PCF11 cleavage and polyadenylation factor subunit (PCF11) in Chlorocebus sabaeus [A0A0D9QUN2]

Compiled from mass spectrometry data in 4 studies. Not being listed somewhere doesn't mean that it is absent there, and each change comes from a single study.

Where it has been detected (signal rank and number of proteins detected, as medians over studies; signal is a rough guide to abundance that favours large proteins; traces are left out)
• Vero E6 cells (Chlorocebus sabaeus with Severe acute respiratory syndrome coronavirus 2): rank 1400 of 4400 (3 studies, 1400 to 2300)
• Vero E6 cells: rank 1900 of 5100 (2 studies, 1500 to 2300)
• COS-7 cells: rank 3200 of 7900 (1 study)